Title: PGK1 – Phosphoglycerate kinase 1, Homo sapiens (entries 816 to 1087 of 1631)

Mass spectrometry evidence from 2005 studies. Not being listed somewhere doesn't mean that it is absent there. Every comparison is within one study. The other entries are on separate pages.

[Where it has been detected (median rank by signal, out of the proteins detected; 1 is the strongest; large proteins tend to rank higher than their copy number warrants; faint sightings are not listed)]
• semen; #89 of 1300 (2 studies, 85 to 93)
• brain capillary; #50 of 390 (1 study)
• Huh7 cells (Homo sapiens with Zika virus); #110 of 1800 (1 study)
• glomeruli; #64 of 610 (4 studies, 44 to 120)
• low-grade serous ovarian cancer cells; #150 of 3400 (1 study)
• temporal cortex; #180 of 4800 (2 studies)
• embryoid bodies; #220 of 7200 (1 study)
• mesenchymal stem cells; #180 of 4800 (4 studies, 33 to 1200)
• ReN-derived astrocytes; #130 of 2300 (1 study)
• brain parenchyma; #63 of 570 (1 study)
• stem cell-derived islets; #180 of 4700 (1 study)
• bronchoalveolar lavage fluid; #110 of 1800 (5 studies, 94 to 120)
• RERF-LC-KJ cells; #150 of 3300 (1 study)
• olfactory mucosa; #160 of 3300 (1 study)
• rectal cancer; #170 of 4000 (1 study)
• cerebellar white matter; #81 of 890 (1 study)
• perirhinal cortex; #190 of 4900 (1 study)
• sural nerve; #83 of 920 (1 study)
• skin dermal-epidermal junction; #83 of 920 (1 study)
• Tig120 fibroblasts; #160 of 3500 (1 study)
• arterial media; #72 of 670 (1 study)
• LUHMES cells; #190 of 4700 (2 studies, 170 to 210)
• adipose-derived stem cells; #160 of 3100 (1 study)
• subplate; #81 of 830 (1 study)
• differentiated SH-SY5Y cells; #100 of 1300 (1 study)
• saliva (microbial community with Homo sapiens); #95 of 1100 (1 study)
• trigeminal ganglion; #140 of 2300 (1 study)
• dermis; #120 of 1800 (2 studies, 120 to 130)
• BPH1 cells; #120 of 1600 (1 study)
• aortic smooth muscle cells; #210 of 5300 (1 study)
• exocrine pancreas; #220 of 5800 (2 studies, 210 to 240)
• pelvis; #220 of 5400 (1 study)
• jaw bone; #41 of 190 (1 study)
• nucleus pulposus; #64 of 450 (2 studies, 48 to 81)
• telencephalic organoids; #230 of 5900 (1 study)
• lung airway cells; #120 of 1500 (1 study)
• sweat; #92 of 920 (2 studies, 88 to 97)
• vertebral bone marrow; #85 of 760 (1 study)
• kidney perfusate; #55 of 310 (1 study)
• striatum; #91 of 840 (1 study)
• articular cartilage; #79 of 630 (3 studies, 39 to 140)
• Huh-7 Lunet cells; #160 of 2700 (1 study)
• NUGC-4 cells; #150 of 2300 (1 study)
• OV231 cells; #270 of 7200 (1 study)
• cortical plate; #160 of 2600 (1 study)
• seminal plasma; #70 of 460 (2 studies, 66 to 73)
• intervertebral disc; #89 of 750 (2 studies, 62 to 120)
• abdominal aorta; #80 of 600 (1 study)
• lateral ganglionic eminence; #91 of 770 (1 study)
• colon cancer cells; #260 of 6100 (1 study)
• skull bone marrow; #220 of 4300 (1 study)
• embryo; #110 of 1200 (1 study)
• ventricular zone; #170 of 2600 (1 study)
• gastric tumor tissue immune cells; #130 of 1600 (1 study)
• sperm; #170 of 2600 (9 studies, middle half 120 to 400)
• dorsal subventricular zone; #93 of 770 (1 study)
• mammary gland; #100 of 950 (1 study)
• articular cartilage middle zone; #36 of 110 (1 study)
• HFF cells infected with parasites (Toxoplasma gondii with Homo sapiens); #220 of 4000 (1 study)
• alveoli; #130 of 1400 (1 study)
• medial ganglionic eminence; #98 of 760 (1 study)
• WM989-A6-G3 cells; #60 of 280 (1 study)
• olfactory neuroepithelial cells; #190 of 2900 (1 study)
• pelvis bone marrow; #260 of 5500 (1 study)
• nasopharyngeal swab (Homo sapiens with Severe acute respiratory syndrome coronavirus 2); #36 of 100 (1 study)
• Huh7 cells (Homo sapiens with MERS coronavirus); #300 of 6900 (1 study)
• KM12 cells; #270 of 5500 (2 studies, 15 to 530)
• skin epidermis; #58 of 240 (1 study)
• cerebral arteries; #79 of 430 (1 study)
• Huh7 cells (Homo sapiens with Dengue virus); #170 of 1800 (1 study)
• bile duct; #200 of 2800 (2 studies, 150 to 260)
• peripheral nerve; #83 of 450 (1 study)
• 1BR3-hTERT cells; #340 of 7400 (1 study)
• HCT-15 cells; #300 of 5900 (2 studies, 140 to 470)
• umbilical artery; #90 of 500 (1 study)
• medulla-derived Silk-Ovarioids; #100 of 580 (1 study)
• appendix; #190 of 2000 (1 study)
• vertebral bone; #79 of 360 (1 study)
• sputum; #130 of 960 (5 studies, 64 to 150)
• bile; #190 of 2000 (2 studies)
• outer foreskin; #100 of 600 (1 study)
• SU.86.86 cells; #380 of 7900 (1 study)
• RH36 cells; #280 of 4300 (1 study)
• induced hepatocytes; #330 of 5900 (1 study)
• drain fluid; #160 of 1500 (1 study)
• saliva; #100 of 530 (14 studies, middle half 74 to 150)
• cerebral thrombus; #100 of 530 (1 study)
• wound fluid; #130 of 750 (1 study)
• inner foreskin; #110 of 580 (1 study)
• HEK293T cells (Homo sapiens with Human immunodeficiency virus 2); #130 of 820 (1 study)
• vagina (microbial community with Homo sapiens); #110 of 520 (1 study)
• adipose-derived mesenchymal stromal cells; #36 of 57 (1 study)
• inner limiting membrane; #120 of 670 (1 study)
• coronary artery; #140 of 880 (1 study)
• glioblastoma stem cells; #280 of 2900 (2 studies, 44 to 510)
• gastric tumor tissue; #200 of 1500 (1 study)
• HEK293T cells (Homo sapiens with Human immunodeficiency virus 1); #140 of 800 (1 study)
• bronchoalveolar lavage fluid (Homo sapiens with Severe acute respiratory syndrome coronavirus 2); #140 of 720 (1 study)
• articular cartilage deep zone; #51 of 99 (1 study)
• fibroblasts (Homo sapiens with Human betaherpesvirus 5); #430 of 6900 (1 study)
• gastric tumor stroma; #200 of 1500 (1 study)
• annulus fibrosus; #52 of 100 (1 study)
• surgical drain fluid; #220 of 1700 (1 study)
• duodenum; #190 of 1300 (2 studies, 160 to 230)
• temporal artery; #370 of 4200 (1 study)
• cortex-derived Silk-Ovarioids; #140 of 580 (1 study)
• intracellular in epithelial cells (Pseudomonas aeruginosa with Homo sapiens); #370 of 4200 (1 study)
• exhaled breath condensate (Homo sapiens with Mycobacterium tuberculosis); #94 of 240 (1 study)
• peritoneum; #110 of 320 (1 study)
• occipital artery; #400 of 4200 (1 study)
• hair shaft; #130 of 440 (3 studies, 74 to 170)
• vertebra bone marrow; #480 of 5400 (1 study)
• chorionic villi; #220 of 1100 (2 studies, 100 to 350)
• kidney tubules; #480 of 5000 (1 study)
• articular cartilage superficial zone; #75 of 120 (1 study)
• breast milk; #150 of 460 (1 study)
• amniotic fluid cells; #290 of 1800 (3 studies, 92 to 330)
• HSC-6 cells; #400 of 3200 (1 study)
• cultured adipocytes; #540 of 6000 (1 study)
• buccal epithelial cells; #150 of 440 (1 study)
• IMR-90 cells; #610 of 7500 (1 study)
• lung fibroblasts on scaffold; #140 of 390 (1 study)
• intestine; #380 of 2400 (2 studies, 170 to 580)
• gingival epithelial cells; #260 of 1100 (1 study)
• skull; #510 of 4200 (2 studies, 170 to 850)
• lymph; #130 of 250 (1 study)
• bone marrow-derived mesenchymal stromal cells; #210 of 650 (1 study)
• SCC-25 cells; #460 of 3300 (1 study)
• vitreous humor; #200 of 560 (3 studies, 140 to 280)
• dental plaque (microbial community with Homo sapiens); #430 of 2500 (1 study)
• infected red blood cells (Plasmodium falciparum with Homo sapiens); #380 of 1900 (1 study)
• follicular fluid; #280 of 980 (1 study)
• synovial fluid; #180 of 400 (2 studies, 160 to 200)
• blood serum; #230 of 630 (3 studies, 220 to 360)
• N/TERT-1 keratinocytes; #770 of 6900 (1 study)
• urine; #310 of 1100 (11 studies, middle half 190 to 380)
• aqueous humor; #270 of 740 (6 studies, 190 to 530)
• lens capsule; #280 of 680 (2 studies, 110 to 450)
• blood plasma; #260 of 540 (10 studies, middle half 200 to 470)
• skeletal muscle interstitial fluid; #230 of 380 (1 study)
• cerebrospinal fluid; #350 of 870 (21 studies, middle half 300 to 470)
• HBLAK cells; #590 of 2400 (1 study)
• intracranial artery; #250 of 420 (1 study)
• CHP-212 cells; #600 of 1900 (1 study)
• 1411H cells; #660 of 2100 (1 study)
• feces (microbial community with Homo sapiens); #940 of 1900 (2 studies, 560 to 1300)

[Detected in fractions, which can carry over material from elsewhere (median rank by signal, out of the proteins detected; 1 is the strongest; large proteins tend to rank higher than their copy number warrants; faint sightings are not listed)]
• pancreatic ductal adenocarcinoma cells, secretome; #3 of 3100 (1 study)
• retina, RIPA buffer extract; #8 of 4600 (1 study)
• retina, lysis buffer extract; #8 of 4400 (1 study)
• RKO cells, culture medium; #6 of 2200 (1 study)
• LNCaP cells, extracellular vesicles; #8 of 3800 (1 study)
• LS1034 cells, culture medium; #12 of 5700 (1 study)
• U937 cells, culture medium; #8 of 2100 (1 study)
• HCC4018 cells, culture medium; #7 of 1500 (1 study)
• SU-DHL-5 cells, chromatin; #11 of 3400 (1 study)
• COLO 205 cells, culture medium; #9 of 2200 (1 study)
• retina, extracellular vesicles; #7 of 1300 (1 study)
• MHCC97L cells, culture medium; #7 of 1100 (1 study)
• HT-29 cells, culture medium; #10 of 2200 (1 study)
• lung cancer cell lines, culture medium; #15 of 4100 (1 study)
• MHCCLM3 cells, extracellular vesicles; #9 of 1500 (1 study)
• MCF7 cells, cytosol; #7 of 810 (1 study)
• JEG-3 cells, extracellular vesicles (Homo sapiens with Zika virus); #10 of 1600 (1 study)
• MEG-01 cells, secretome; #13 of 2300 (1 study)
• naive pluripotent stem cells, chromatin; #21 of 5600 (1 study)
• breast cancer cell lines, culture medium; #11 of 1500 (1 study)
• fibroblasts, cytosol; #24 of 6100 (1 study)
• fibroblasts, cytosol (Homo sapiens with Murine respirovirus); #24 of 5900 (1 study)
• KM12L4a cells, culture medium; #17 of 2700 (1 study)
• brain, total lysate; #11 of 1100 (1 study)
• seminal plasma, extracellular vesicles; #17 of 2200 (1 study)
• LoVo cells, culture medium; #17 of 2100 (1 study)
• Expi293F cells, extracellular vesicles; #20 of 2900 (1 study)
• colorectal cancer cell lines, culture medium; #24 of 4100 (1 study)
• A431 cells, culture medium; #13 of 1100 (1 study)
• HCT116 cells, culture medium; #20 of 2400 (2 studies, 19 to 20)
• HCC4006 cells, culture medium; #12 of 850 (1 study)
• brain microvascular endothelial cells, culture medium; #17 of 1700 (1 study)
• LN-308 cells, culture medium; #14 of 1100 (1 study)
• MDA-MB-231 cells, cytosol; #28 of 4200 (1 study)
• white matter, extracellular vesicles; #27 of 3500 (1 study)
• HepaRG cells, culture medium; #12 of 640 (1 study)
• THP-1 cells, culture medium; #21 of 2000 (1 study)
• HaCaT cells, culture medium; #16 of 1100 (3 studies, 9 to 55)
• MHCC97L cells, extracellular vesicles; #19 of 1500 (1 study)
• bronchial epithelial cells, mucus; #32 of 4000 (1 study)
• MIA PaCa-2 cells, soluble fraction; #23 of 2000 (1 study)
• nasal epithelial cells, mucus; #33 of 4000 (1 study)
• neutrophils, cytosol; #16 of 980 (2 studies, 11 to 22)
• SW480 cells, culture medium; #32 of 3700 (2 studies, 20 to 45)
• circulating angiogenic cells, culture medium; #18 of 1100 (1 study)
• KE-37 cells, centrosomes; #30 of 3000 (1 study)
• NCI-H2081 cells, culture medium; #21 of 1400 (1 study)
• 1411H cells, culture medium; #18 of 990 (1 study)
• LN-18 cells, culture medium; #13 of 510 (1 study)
• pancreatic cancer cell lines, culture medium; #32 of 2900 (2 studies, 23 to 40)
• HUVEC, culture medium; #33 of 3100 (1 study)
• U937-derived macrophages, culture medium; #8 of 180 (1 study)
• HT-29 cells, extracellular vesicles; #29 of 2300 (1 study)
• prostate cancer cells, culture medium; #36 of 3600 (2 studies, 31 to 42)
• engineered vascular tissue, soluble extract; #55 of 8100 (1 study)
• MDA-MB-231 cells, sheddome supernatant; #28 of 2100 (1 study)
• JEG-3 cells, extracellular vesicles; #25 of 1600 (1 study)
• 3D bone model, culture medium; #30 of 2300 (1 study)
• glioblastoma cells, culture medium; #30 of 2300 (2 studies, 6 to 55)
• MDA-MB-468 cells, culture medium; #32 of 2400 (1 study)
• spinal cord, synaptoneurosomes; #49 of 5500 (1 study)
• HEK293 cells, cytosol; #31 of 2200 (2 studies, 29 to 33)
• Jurkat cells, extracellular vesicles; #38 of 3100 (2 studies, 18 to 57)
• MOLM-14 cells, extracellular vesicles; #36 of 2800 (1 study)
• SW480 cells, extracellular vesicles; #28 of 1600 (2 studies, 25 to 31)
• PLB-985 cells, extracellular vesicles; #27 of 1500 (1 study)
• BJ fibroblasts, protein aggregates; #27 of 1500 (1 study)
• induced pluripotent stem cells, culture medium; #28 of 1600 (1 study)
• K562 cells, NP-40-soluble fraction; #52 of 5400 (1 study)
• HEK293 cells, soluble fraction; #48 of 4300 (1 study)
• angular gyrus, Sarkosyl-soluble fraction; #47 of 4000 (1 study)
• PLB-985 cells, extracellular vesicles (Homo sapiens with Aspergillus fumigatus); #29 of 1500 (1 study)
• LoVo cells, extracellular vesicles; #33 of 2000 (1 study)
• frontal cortex, aggregate-depleted supernatant; #30 of 1500 (1 study)
• cerebral cortex, synaptoneurosomes; #58 of 5400 (1 study)
• Caco-2 cells, culture medium; #36 of 2100 (2 studies, 35 to 38)
• Jurkat cells, SMA-resistant membranes; #31 of 1500 (1 study)
• MIA PaCa-2 cells, culture medium; #41 of 2500 (3 studies, 31 to 140)
• AsPC-1 cells, culture medium; #30 of 1300 (1 study)
• HCT116 cells, cytoplasm; #46 of 3000 (2 studies, 25 to 66)
• DiFi cells, supermeres; #28 of 1100 (2 studies, 16 to 40)
• OMM2.5 cells, extracellular vesicles; #34 of 1600 (1 study)
• LAPC-4 cells, extracellular vesicles; #64 of 5600 (1 study)
• COLO 205 cells, extracellular vesicles; #40 of 2100 (1 study)
• frontal cortex, high-speed pellet; #29 of 1100 (1 study)
• pancreatic cells, culture medium; #17 of 370 (1 study)
• HEK293 cells, culture medium; #45 of 2500 (1 study)
• MDA-MB-231 cells, culture medium; #44 of 2300 (4 studies, 28 to 64)
• HNSCC cell lines, culture medium; #52 of 3000 (1 study)
• monocyte-derived macrophages, culture medium; #29 of 930 (1 study)
• HEK293F cells, cytoplasm; #73 of 5700 (1 study)
• apoptotic bodies, extracellular vesicles; #46 of 2200 (1 study)
• HPDE cells, culture medium; #43 of 2000 (1 study)
• A549 cells, culture medium; #52 of 2900 (2 studies, 47 to 58)
• brain, extracellular vesicles; #50 of 2400 (2 studies, 45 to 54)
• KG-1a cells, SMA-resistant membranes; #52 of 2700 (1 study)
• BxPC-3 cells, extracellular vesicles; #62 of 3600 (2 studies, 44 to 79)
• PANC-1 cells, culture medium; #41 of 1600 (3 studies, 26 to 250)
• trophectoderm stem cells, extracellular vesicles; #49 of 2300 (1 study)
• A549 cells, cytosol; #15 of 210 (1 study)
• pancreatic cancer cells, culture medium; #38 of 1300 (1 study)
• HD-MB03 cells, nucleus; #49 of 2200 (1 study)
• SUIT-2 cells, culture medium; #46 of 1900 (1 study)
• Brodmann area 39 cortex, sarkosyl-insoluble fraction; #37 of 1200 (1 study)
• 786-O cells, extracellular vesicles; #28 of 690 (1 study)
• lung, soluble fraction; #51 of 2300 (1 study)
• T98G cells, culture medium; #23 of 450 (1 study)
• endometrial stromal cells, culture medium; #27 of 620 (1 study)
• HEK293F cells, cytosol; #60 of 2900 (1 study)
• IGR37 cells, insoluble secretome fraction; #23 of 420 (1 study)
• BxPC-3 cells, culture medium; #58 of 2600 (1 study)
• HPDE H6c7 cells, culture medium; #26 of 510 (1 study)
• Caco-2 cells, extracellular vesicles; #48 of 1700 (1 study)
• CD4+ T cells, extracellular vesicles; #38 of 1000 (1 study)
• angular gyrus, sarkosyl-insoluble fraction; #100 of 7500 (1 study)
• MDS-L cells, nucleus; #59 of 2400 (1 study)
• aorta, heparin cation exchange peak; #52 of 1900 (1 study)
• H1703 cells, culture medium; #40 of 1100 (1 study)
• HL-60 cells, SMA-resistant membranes; #45 of 1400 (1 study)
• HEK293T cells, culture medium; #48 of 1600 (1 study)
• pancreatic cancer cell lines, cell surface; #73 of 3600 (1 study)
• iPSC-derived astrocytes, culture medium; #69 of 3100 (1 study)
• H522 cells, culture medium; #44 of 1300 (1 study)
• MDA-MB-231 cells, exosomes; #29 of 530 (1 study)
• C-33 A cells, cytoplasm; #61 of 2300 (1 study)
• brain white matter, myelin; #86 of 4600 (1 study)